== Gallus gallus FAM107B (Uncharacterized protein) ==

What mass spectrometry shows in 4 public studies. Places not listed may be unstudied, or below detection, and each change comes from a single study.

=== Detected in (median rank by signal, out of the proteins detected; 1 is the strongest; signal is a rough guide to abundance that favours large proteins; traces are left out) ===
- brain	no. 3400 of 6300 (1 study)
- chondrogenic micromass culture	no. 3600 of 5900 (1 study)

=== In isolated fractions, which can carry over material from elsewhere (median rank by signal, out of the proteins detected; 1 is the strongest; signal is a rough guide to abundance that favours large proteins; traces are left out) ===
- DT40 cells, chromatin	no. 720 of 4200 (1 study)

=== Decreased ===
- day 6 vs day 1 of chondrogenic culture [chondrogenic micromass cultures from chicken embryonic limb bud chondroprogenitor cells]: quantified only in Day 1 (n=3)

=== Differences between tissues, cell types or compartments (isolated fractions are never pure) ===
- migrasomes (collagen) vs cell body [Gallus gallus embryo cells]: 2.6x lower (n=3)
- migrasomes (trypsin) vs cell body [Gallus gallus embryo cells]: 3.1x lower (n=2)